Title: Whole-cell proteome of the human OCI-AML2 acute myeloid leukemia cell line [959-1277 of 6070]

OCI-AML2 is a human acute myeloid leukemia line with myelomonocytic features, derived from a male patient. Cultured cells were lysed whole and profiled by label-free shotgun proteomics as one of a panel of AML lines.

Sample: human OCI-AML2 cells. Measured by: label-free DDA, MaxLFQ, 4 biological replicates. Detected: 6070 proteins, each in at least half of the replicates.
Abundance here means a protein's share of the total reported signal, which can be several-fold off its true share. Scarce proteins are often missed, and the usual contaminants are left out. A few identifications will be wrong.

EDC4: 0.019%; PRMT5: 0.019%; FSCN1: 0.019%; NUDT5: 0.019%; STT3A: 0.019%; ACTL6A: 0.019%; TSN: 0.019%; SRI: 0.019%; CELF2: 0.019%; PES1: 0.019%; OTUB1: 0.019%; HEXB: 0.019%; TYMS: 0.019%; DDX24: 0.019%; SAP18: 0.019%; PSME3: 0.018%.
CAPN1: 0.018%; VBP1: 0.018%; CIAPIN1: 0.018%; EDF1: 0.018%; UGP2: 0.018%; STK10: 0.018%; RAB14: 0.018%; NCAPH: 0.018%; HMGB3: 0.018%; NDUFS1: 0.018%; TMED10: 0.018%; TNPO3: 0.018%; PSMB2: 0.018%; UBTF: 0.018%; SRRM1: 0.018%; ORM1: 0.018%.
RNASEH2B: 0.018%; VPS4B: 0.018%; GSTK1: 0.018%; TFAM: 0.018%; CYB5R3: 0.018%; PSMD4: 0.018%; CLNS1A: 0.018%; PDHB: 0.018%; RAB8A: 0.018%; GBE1: 0.018%; CPT1A: 0.018%; LYAR: 0.018%; HARS1: 0.018%; PDAP1: 0.018%; H1-3: 0.017%; EIF4E: 0.017%.
SRP72: 0.017%; PPID: 0.017%; BSG: 0.017%; TRA2B: 0.017%; AIP: 0.017%; WDR12: 0.017%; DDX19A: 0.017%; TXNL1: 0.017%; SNRPD3: 0.017%; BTF3L4: 0.017%; TPP1: 0.017%; PABPC4: 0.017%; CEP170: 0.017%; SART1: 0.017%; EIF1AY: 0.017%; PPP2R2A: 0.017%.
SNX3: 0.017%; TBCB: 0.017%; BID: 0.017%; RPS10: 0.017%; COLGALT1: 0.017%; PPT1: 0.017%; PDCD5: 0.017%; MAN2C1: 0.017%; ITPA: 0.017%; SEC16A: 0.017%; CWC27: 0.017%; SCCPDH: 0.017%; HAT1: 0.017%; PCM1: 0.017%; MRE11: 0.017%; ENSA: 0.017%.
PSME2: 0.017%; FMNL1: 0.017%; SNRNP40: 0.017%; NUP133: 0.017%; RAC1: 0.017%; LAMP2: 0.017%; ELOC: 0.017%; CTBP1: 0.017%; STXBP2: 0.017%; ATAD3A: 0.017%; HK1: 0.017%; THOP1: 0.017%; SUCLG1: 0.016%; BOP1: 0.016%; GLG1: 0.016%; UMPS: 0.016%.
SOD2: 0.016%; IKZF1: 0.016%; PMPCA: 0.016%; PLAA: 0.016%; NHERF1: 0.016%; BAG2: 0.016%; PECAM1: 0.016%; TIMM44: 0.016%; ACAA2: 0.016%; CLASP2: 0.016%; SCRIB: 0.016%; FAM120A: 0.016%; RAP1GDS1: 0.016%; CMPK1: 0.016%; GLS: 0.016%; BZW1: 0.016%.
CUL4A: 0.016%; CYBB: 0.016%; EHD1: 0.016%; OGT: 0.016%; NANS: 0.016%; SLTM: 0.016%; LAMP1: 0.016%; SNRPG/SNRPGP15: 0.016%; GNL3: 0.016%; SNRPB2: 0.016%; ATG7: 0.016%; SDHB: 0.016%; NUP50: 0.016%; ATOX1: 0.016%; KIF11: 0.016%; IDI1: 0.016%.
TOMM20: 0.016%; TOMM40: 0.016%; HSD17B10: 0.016%; CSNK2A1/CSNK2A3: 0.016%; IDE: 0.016%; DLST: 0.016%; OSTF1: 0.016%; RO60: 0.016%; PRDX5: 0.016%; PFDN6: 0.016%; RAB5C: 0.016%; GEMIN5: 0.016%; SRCAP: 0.016%; CNPY2: 0.016%; SYMPK: 0.015%; SARS1: 0.015%.
ALDH4A1: 0.015%; POP1: 0.015%; THOC2: 0.015%; PLEK: 0.015%; DDX42: 0.015%; SNRPD1: 0.015%; KDM1A: 0.015%; CBX5: 0.015%; PFDN2: 0.015%; NMT1: 0.015%; RNASEH2A: 0.015%; SATB1: 0.015%; SRPRA: 0.015%; BTK: 0.015%; LIG1: 0.015%; RAVER1: 0.015%.
MOGS: 0.015%; BCCIP: 0.015%; MBNL1: 0.015%; RASGRP2: 0.015%; NUP153: 0.015%; NCAPG: 0.015%; STK26: 0.015%; GGH: 0.015%; AP2B1: 0.015%; EIF4A2: 0.015%; SSBP1: 0.015%; PSAP: 0.015%; P4HA1: 0.015%; TECR: 0.015%; ERAP1: 0.015%; SART3: 0.015%.
MRTO4: 0.015%; MAPK14: 0.015%; ARHGAP17: 0.015%; TBCE: 0.015%; ELMO1: 0.015%; GSS: 0.015%; EIF5: 0.015%; LPCAT2: 0.015%; BRD4: 0.015%; VPS13C: 0.015%; BAG6: 0.015%; GRHPR: 0.015%; RBM28: 0.015%; SNX2: 0.015%; PACSIN2: 0.015%; TIMM13: 0.014%.
RUFY1: 0.014%; VCPIP1: 0.014%; CORO1C: 0.014%; RAB1B: 0.014%; ETHE1: 0.014%; SLIRP: 0.014%; FKBP5: 0.014%; ACAD9: 0.014%; VPS29: 0.014%; CHTOP: 0.014%; ATG3: 0.014%; XPO7: 0.014%; NAA10: 0.014%; CYFIP1: 0.014%; COX6C: 0.014%; PGAM5: 0.014%.
ATL3: 0.014%; RRS1: 0.014%; PTPN11: 0.014%; SNW1: 0.014%; SPART: 0.014%; GSDMD: 0.014%; NRDC: 0.014%; PRPF4: 0.014%; PFDN5: 0.014%; HEXA: 0.014%; MARCKS: 0.014%; BPNT1: 0.014%; EBNA1BP2: 0.014%; MIA3: 0.014%; SRP54: 0.014%; DNAJB11: 0.014%.
TBL1XR1: 0.014%; CYCS: 0.014%; DCTPP1: 0.014%; DDX23: 0.014%; SUPT6H: 0.014%; PPP1R18: 0.014%; TUBG1/TUBG2: 0.014%; PITRM1: 0.014%; PPP3CA: 0.014%; UFC1: 0.014%; KPNA3: 0.014%; TPM4: 0.014%; KPNA4: 0.014%; ETF1: 0.014%; ELOB: 0.014%; COPS2: 0.014%.
RPA2: 0.014%; SLK: 0.014%; SUPT5H: 0.014%; CDC73: 0.014%; GNB4: 0.014%; MTHFD2: 0.014%; CLPB: 0.014%; CHMP4B: 0.014%; PRPS1: 0.014%; SACM1L: 0.014%; TXNDC17: 0.014%; JPT1: 0.014%; BAX: 0.014%; SRSF10: 0.014%; UFL1: 0.014%; TSNAX: 0.014%.
CHERP: 0.014%; TXNDC12: 0.014%; AKR1A1: 0.014%; GYS1: 0.014%; MTCH2: 0.014%; ASCC3: 0.014%; HPRT1: 0.014%; PPP1R12A: 0.014%; UNC45A: 0.014%; SSR1: 0.014%; CDV3: 0.014%; TBL3: 0.014%; PPP6R3: 0.013%; DNAJB1: 0.013%; CARS1: 0.013%; NAPA: 0.013%.
PLA2G4A: 0.013%; METAP2: 0.013%; CYB5B: 0.013%; SEC22B: 0.013%; DNPH1: 0.013%; RPS27L: 0.013%; DDX39A: 0.013%; DIS3: 0.013%; RIF1: 0.013%; APMAP: 0.013%; SWAP70: 0.013%; NCBP1: 0.013%; PAPSS1: 0.013%; ZC3H15: 0.013%; FERMT3: 0.013%; SF3B5: 0.013%.
RAB44: 0.013%; RB1: 0.013%; ERO1A: 0.013%; MYCBP2: 0.013%; GAPVD1: 0.013%; MTAP: 0.013%; SORD: 0.013%; CASP1: 0.013%; BROX: 0.013%; SUMO1: 0.013%; NDUFS2: 0.013%; FAM107B: 0.013%; GRWD1: 0.013%; ELAC2: 0.013%; PSMB4: 0.013%; FAH: 0.013%.
AHCTF1: 0.013%; RTN3: 0.013%; WBP11: 0.013%; TOMM34: 0.013%; HBS1L: 0.013%; FLOT2: 0.013%; ADPGK: 0.013%; PTPN7: 0.013%; ATP5MG: 0.013%; DNAJC9: 0.013%; PUM3: 0.013%; COASY: 0.013%; ANXA4: 0.013%; PSMD8: 0.013%; STING1: 0.013%.